## Pseudomonas aeruginosa folM – Dihydromonapterin reductase

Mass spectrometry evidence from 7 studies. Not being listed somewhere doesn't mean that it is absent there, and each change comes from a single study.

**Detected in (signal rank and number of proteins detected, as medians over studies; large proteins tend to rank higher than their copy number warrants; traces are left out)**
  cultured cells (Pseudomonas aeruginosa with Pseudomonas phage phiKZ)  rank 1200 of 2700 (1 study)
  cultured cells (Pseudomonas aeruginosa with Pseudomonas phage WCHPA-P1)  rank 1900 of 3400 (1 study)
  cultured cells  rank 2200 of 3800 (4 studies, 1600 to 2300)

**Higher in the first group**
  Pseudomonas aeruginosa cultured in LB medium to early stationary phase; oxaborole-resistant mutant 5 vs wild type: 1.6x (n=4)
  Pseudomonas aeruginosa cultured in LB medium to early stationary phase; oxaborole-resistant mutant 10 vs wild type: 1.7x (n=4)
  Pseudomonas aeruginosa cultured in LB medium to early stationary phase; oxaborole-resistant mutant 11 vs wild type: 2.3x (n=4)

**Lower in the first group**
  Pseudomonas aeruginosa clinical isolate LESB58 grown in cation-adjusted Mueller-Hinton broth; carbenicillin (4 h) vs untreated 4 h control: 1.7x (n=4)